**SNX18, Sorting nexin, Chlorocebus sabaeus**

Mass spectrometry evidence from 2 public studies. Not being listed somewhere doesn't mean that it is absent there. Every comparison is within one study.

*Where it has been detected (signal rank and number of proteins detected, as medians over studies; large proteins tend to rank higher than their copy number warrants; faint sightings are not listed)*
* COS-7 cells: #2100 of 7900 (1 study)
* Vero E6 cells (Chlorocebus sabaeus with Severe acute respiratory syndrome coronavirus 2): #3700 of 6100 (1 study)
* Vero E6 cells: #3700 of 6100 (1 study)